== Gallus gallus FBXO44 (Uncharacterized protein) ==

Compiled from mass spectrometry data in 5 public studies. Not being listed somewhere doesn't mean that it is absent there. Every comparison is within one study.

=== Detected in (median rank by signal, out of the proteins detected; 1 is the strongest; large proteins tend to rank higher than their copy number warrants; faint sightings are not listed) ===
- bursa of Fabricius (Gallus gallus with Reticuloendotheliosis virus); #1900 of 5600 (1 study)
- liver; #1900 of 5300 (1 study)
- brain; #4400 of 6300 (1 study)

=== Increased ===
- day 15 vs day 1 of chondrogenic culture, in chondrogenic micromass cultures from chicken embryonic limb bud chondroprogenitor cells: 3.3× (n=3)
- day 6 vs day 1 of chondrogenic culture, in chondrogenic micromass cultures from chicken embryonic limb bud chondroprogenitor cells: 2× (n=3)

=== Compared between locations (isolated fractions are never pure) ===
- migrasomes (collagen) vs cell body, in Gallus gallus embryo cells: 1.6× lower (n=3)